## Slc35b2 – Adenosine 3'-phospho 5'-phosphosulfate transporter 1 in Mus musculus

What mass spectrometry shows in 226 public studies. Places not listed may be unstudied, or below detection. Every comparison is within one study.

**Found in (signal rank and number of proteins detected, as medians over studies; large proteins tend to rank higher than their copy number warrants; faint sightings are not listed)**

• spinal cord stem cell cultures | #260 of 7700 (1 study)
• KP-1 cells | #870 of 3600 (1 study)
• tenocytes | #1400 of 6200 (1 study)
• pancreatic islets | #1500 of 7200 (4 studies, 1100 to 2200)
• C2C12 myotubes | #1400 of 5400 (2 studies, 830 to 2000)
• late 1-cell embryo | #1400 of 5200 (2 studies, 1200 to 1600)
• KPK cells | #1200 of 3700 (1 study)
• MII oocytes | #1500 of 5200 (2 studies, 1400 to 1500)
• MIN6 cells | #1900 of 8300 (1 study)
• astrocytes | #1700 of 6800 (2 studies, 1600 to 1900)
• late 2-cell embryo | #1500 of 5200 (2 studies, 1400 to 1700)
• inhibitory forebrain neurons | #1300 of 3800 (1 study)
• Paneth cells (Mus musculus with Salmonella enterica) | #1500 of 4600 (1 study)
• Paneth cells | #1600 of 4600 (1 study)
• spinal cord macrophages | #2100 of 8400 (1 study)
• intestinal organoids | #1800 of 5300 (2 studies, 410 to 3100)
• proximal colon | #1900 of 5900 (1 study)
• intestinal epithelial cells | #2200 of 7300 (1 study)
• splenic red pulp macrophages | #2100 of 6400 (1 study)
• submandibular gland | #1700 of 3900 (1 study)
• colon epithelium (Mus musculus with Citrobacter rodentium) | #2100 of 6300 (1 study)
• kidney tubules | #2100 of 6100 (2 studies, 1900 to 2300)
• C2C12 cells | #2100 of 6100 (2 studies, 1900 to 2300)
• muscle stem cells | #2100 of 5900 (2 studies, 1600 to 2500)
• leukemia stem cells | #2200 of 6100 (2 studies, 1900 to 2400)
• large intestine | #2400 of 7300 (1 study)
• IMG microglial cells | #2400 of 7700 (2 studies, 2300 to 2600)
• sperm | #1800 of 4200 (1 study)
• hepatocytes | #2400 of 7100 (2 studies, 2200 to 2500)
• microglia | #2300 of 6100 (8 studies, middle half 1900 to 2800)
• calvarial osteoblasts | #2000 of 4800 (1 study)
• colon (Mus musculus with Citrobacter rodentium) | #2000 of 4700 (1 study)
• Hoxb8-derived neutrophils | #1800 of 3900 (1 study)
• J774A.1 cells | #2300 of 5900 (1 study)
• sublingual gland | #1900 of 3900 (1 study)
• colon epithelial cells | #2300 of 5800 (4 studies, 1300 to 4000)
• Neuro-2a cells | #2600 of 7200 (2 studies, 2500 to 2600)
• cultured microglia | #2500 of 7000 (1 study)
• hematopoietic progenitor cells | #2500 of 6600 (1 study)
• colon | #2700 of 7500 (5 studies, 2200 to 4300)
• jejunum | #2600 of 6700 (2 studies, 2000 to 3300)
• B16 cells | #2400 of 5600 (1 study)
• gonadal white adipocytes | #2800 of 7600 (1 study)
• GT1-7 cells | #2000 of 3700 (1 study)
• forebrain excitatory neurons | #2200 of 4700 (1 study)
• distal colon | #2500 of 6000 (1 study)
• glomerulus | #2300 of 5000 (2 studies, 1300 to 3400)
• oocytes | #2000 of 3600 (2 studies, 1600 to 2300)
• cardiac outflow tract | #2700 of 6200 (1 study)
• BMA3.1A7 cells | #2500 of 5500 (1 study)
• preosteoclasts | #2500 of 5600 (1 study)
• small intestine epithelium | #2400 of 4900 (1 study)
• kidney glomerulus | #3300 of 8800 (1 study)
• lymph node fibroblastic reticular cells | #1800 of 2800 (1 study)
• bone marrow-derived macrophages | #2800 of 6200 (7 studies, 2300 to 4100)
• embryo | #2600 of 5400 (2 studies, 1400 to 3800)
• peritoneal macrophages | #2900 of 6800 (1 study)
• embryonic fibroblasts | #2900 of 6500 (15 studies, middle half 2300 to 3100)
• synovial fluid cells | #2000 of 3100 (1 study)
• full-grown oocytes | #2400 of 4200 (1 study)
• B16-F10 cells | #3100 of 7400 (1 study)
• sciatic nerve | #3100 of 7100 (2 studies, 2000 to 4200)
• lineage-negative bone marrow cells | #2400 of 4000 (1 study)
• Hoxb8 progenitor cells | #2600 of 4800 (1 study)
• immortalized bone marrow-derived macrophages | #2700 of 5400 (2 studies, 2600 to 2900)
• dorsal root ganglion | #3300 of 7900 (3 studies, 1700 to 3700)
• ovary | #3100 of 6900 (2 studies, 2600 to 3700)
• pancreas | #3300 of 7400 (2 studies, 2900 to 3600)
• CD4+ T cells | #3300 of 7500 (2 studies, 2200 to 4400)
• fibroblasts | #3400 of 7900 (1 study)
• NCU10K cells | #2300 of 3600 (1 study)
• skin | #2900 of 5500 (2 studies, 1800 to 4000)
• neuroblastoma tumor | #3600 of 8200 (2 studies, 2700 to 4400)
• testis | #3300 of 7200 (3 studies, 1200 to 4400)
• lung | #3800 of 9100 (3 studies, 3000 to 4900)
• RAW264.7 cells | #2900 of 5300 (3 studies, 2200 to 3100)
• nucleus pulposus | #2600 of 4300 (1 study)
• visceral adipose tissue | #3800 of 8700 (1 study)
• mini-oocytes | #3200 of 6000 (1 study)
• stomach | #3600 of 7700 (3 studies, 3200 to 4700)
• thoracic aorta | #3700 of 7900 (1 study)
• NIH-3T3 cells | #3400 of 6800 (1 study)
• thymus | #3700 of 7900 (2 studies, 3400 to 4100)
• MEF cells | #3000 of 5100 (1 study)
• bone marrow | #3700 of 7600 (2 studies, 2700 to 4700)
• MH22a cells | #3400 of 6300 (1 study)
• BV-2 cells | #3400 of 6200 (3 studies, 2700 to 4100)
• glomeruli | #4300 of 9700 (1 study)
• Th2 cells | #3700 of 7200 (2 studies, 3000 to 4300)
• ileum | #3400 of 6100 (1 study)
• small intestine | #3400 of 6000 (2 studies, 3300 to 3500)
• brain endothelial cells | #3700 of 7200 (1 study)
• subcutaneous adipose tissue | #4100 of 8700 (1 study)
• pancreatic cancer cells | #3700 of 7100 (1 study)
• cortical neurons | #3500 of 6000 (3 studies, 2600 to 3700)
• T cells | #3900 of 7400 (1 study)
• somites | #3900 of 7500 (1 study)
• kidney | #3600 of 6400 (8 studies, middle half 3100 to 4100)
• bone marrow monocytes | #3000 of 4200 (1 study)
• pancreatic cancer organoids | #3300 of 5100 (1 study)
• liver | #3600 of 6100 (28 studies, middle half 3200 to 4100)
• embryonic stem cells | #3600 of 6400 (5 studies, 3300 to 4600)
• retina | #3900 of 7300 (3 studies, 3400 to 4000)
• bone marrow inflammatory monocytes | #3800 of 6700 (1 study)
• brown adipose tissue | #3900 of 7000 (2 studies, 3500 to 4300)
• hippocampal neurons | #4000 of 7300 (2 studies, 3400 to 4600)
• lung fibroblasts | #4000 of 7100 (1 study)
• immortalized macrophages | #3300 of 4900 (1 study)
• posterior presomitic mesoderm | #4100 of 7400 (1 study)
• MutuDC cells | #3900 of 6400 (1 study)
• LLC cells | #3600 of 5500 (1 study)
• primary neurons | #4600 of 9200 (1 study)
• anterior presomitic mesoderm | #4200 of 7500 (1 study)
• cytotoxic T cells | #3900 of 6400 (4 studies, 3400 to 4200)
• activated splenocytes | #3500 of 5000 (1 study)
• NSC-34 cells | #4000 of 6300 (1 study)
• CD8+ T cells | #4200 of 7100 (7 studies, 3000 to 4900)
• hepatoma cells | #4700 of 8600 (1 study)
• activated B cells | #4500 of 7800 (2 studies, 4200 to 4700)
• brain | #4200 of 6900 (2 studies, 4000 to 4500)
• cortical astrocytes | #4100 of 6500 (1 study)
• spermatocytes | #4300 of 7000 (1 study)
• intestine | #4100 of 6200 (2 studies, 3100 to 5200)
• γδT17 cells | #4100 of 6100 (1 study)
• spleen | #4700 of 8100 (5 studies, 3000 to 5400)
• hippocampus | #4600 of 7200 (2 studies, 3900 to 5300)
• cortex | #4400 of 6700 (1 study)
• mast cells | #4400 of 6600 (1 study)
• spermatogonia | #4700 of 7300 (1 study)
• podocytes | #4800 of 7400 (1 study)
• cerebellum | #4700 of 6900 (1 study)
• skeletal muscle | #4900 of 7500 (2 studies, 4400 to 5500)
• round spermatids | #4800 of 7000 (1 study)
• Hepa 1-6 cells | #5100 of 7800 (1 study)
• ML-1 cells | #4900 of 7000 (1 study)
• blood progenitor cells | #5800 of 8300 (1 study)

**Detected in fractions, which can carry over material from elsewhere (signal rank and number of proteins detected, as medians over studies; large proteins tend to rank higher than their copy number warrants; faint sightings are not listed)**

• COPI vesicles | #130 of 560 (1 study)
• C2C12 cells, nucleus | #920 of 5800 (1 study)
• brown adipocytes, mitochondria | #860 of 3200 (1 study)
• bone marrow, membranes | #1400 of 8500 (1 study)

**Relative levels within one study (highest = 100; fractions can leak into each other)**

• 4-cell embryo 100, late 1-cell embryo 97, late 2-cell embryo 84, MII oocytes 82, down to blastocyst 26
• large intestine 100, bone marrow 75, spleen 66, stomach 61, down to brain 21
• dorsal root ganglion 100, dorsal spinal cord 96, paw skin 48, sciatic nerve 46
• fractions of neural stem cells: whole 100, nucleus 67, cytosol 44
• fractions of 4T1 cells: motile vesicles 100, 2800 g pellet 52, blebbisomes 27, small extracellular vesicles 20, down to large extracellular vesicles 15

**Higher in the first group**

• primary B cells from mouse lymph nodes | activated vs naive | 1.8-fold (n=3)
• B cells purified from lymph nodes of adult C57BL/6 mice | anti-CD40 + IL-4 (40 h) vs naive | 2-fold (n=3)
• cerebellar synaptosomes of postnatal day 14 mice | Cstb knockout vs wild type | 1.6-fold (n=5)
• mouse embryonic fibroblasts and early iPSC colonies during reprogramming with Yamanaka factors | CYLD-deficient vs wild-type, day 3 of reprogramming | 1.6-fold (n=3)
• mouse embryonic fibroblasts and early iPSC colonies during reprogramming with Yamanaka factors | CYLD-deficient vs wild-type, day 4 of reprogramming | 1.6-fold (n=3)
• neutrophils differentiated from mouse Hoxb8 cells for 4 days vs mouse Hoxb8 cell-derived progenitors, before differentiation | day 4 neutrophils vs day 0 progenitors, control cells | 1.5-fold (n=3)
• cytoplasmic fraction of livers from 3-month-old C57BL/6 mice | hepatocyte-specific Atg7 knockout vs control | 1.9-fold
• liver of adult male CD2F1 mice | C26 tumour-bearing cachexia vs PBS control, both vehicle-treated | 1.8-fold (n=4)
• lung tissue of mice | bleomycin-induced fibrosis at day 28 vs healthy day 0 | 1.6-fold (n=4)
• CD11b-positive microglia isolated from cerebrum of mice | APP NL-G-F knock-in vs wild type, 12 months old | 2.3-fold (n=3)
• murine T cells | hypoxia vs normoxia, wild type | 1.7-fold (n=4)

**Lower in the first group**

• primary B cells from mouse lymph nodes | MYCi361 vs untreated, both activated | 4.5-fold (n=3)
• brain of C57BL/6J mice | 4 weeks vs 1 week of age | 1.7-fold (n=9)
• peptidisc membrane protein library from liver of mice | high-fat diet with ethanol in drinking water vs untreated | 1.9-fold (n=3)
• oocyte-like cells (mini-oocytes) induced in culture from mouse embryonic stem cells vs fully grown oocytes collected from ovaries of mice | 4F mini-oocytes (day 21) vs in vivo fully grown oocytes | 1.5-fold (n=3)
• oocyte-like cells (mini-oocytes) induced in culture from mouse embryonic stem cells vs fully grown oocytes collected from ovaries of mice | 8F mini-oocytes (day 21) vs in vivo fully grown oocytes | 1.7-fold (n=3)
• oocytes isolated from mouse ovaries | postnatal day 21 vs day 15 | quantified only in P15 (n=6)
• sciatic nerve of C57BL/6J mice | 14-week-old vs 4-week-old females | 2.3-fold (n=3)

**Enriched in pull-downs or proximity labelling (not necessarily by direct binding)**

• acyl-biotin exchange pull-downs from immortalized mouse bone marrow-derived macrophages | hydroxylamine-treated vs no-hydroxylamine control, untreated cells | quantified only in untreated HA+ (n=3)
• acyl-biotin exchange pull-downs from immortalized mouse bone marrow-derived macrophages | hydroxylamine-treated vs no-hydroxylamine control, LPS-stimulated cells | quantified only in LPS HA+ (n=3)
• lysosome immunoprecipitates from liver of adult mice | LysoTag (L+) lysosome IP vs control (L-) IP | 120-fold (n=3)

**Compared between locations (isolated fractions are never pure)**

• extracellular vesicles from mouse 4T1 breast cancer cells | MoVes vs small EVs | 5-fold higher (n=3)
• extracellular vesicles from mouse 4T1 breast cancer cells | MoVes vs large EVs | 5-fold higher (n=3)
• Mus musculus | brain capillary fraction vs whole brain lysate | 2.2-fold higher (n=4)
• Mus musculus | GFP-positive interneurons vs GFP-negative cells, both sham | 1.8-fold higher (n=6)
• Mus musculus membranes | lung vs liver | 5.6-fold lower (n=3)